## NCU00332, Uncharacterized protein, Neurospora crassa

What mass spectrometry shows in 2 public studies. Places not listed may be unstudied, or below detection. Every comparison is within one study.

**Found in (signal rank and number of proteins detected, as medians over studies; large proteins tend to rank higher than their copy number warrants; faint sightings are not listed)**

cultured cells; #1800 of 3600 (1 study)
conidia; #2100 of 3600 (1 study)
mycelium; #2100 of 3600 (1 study)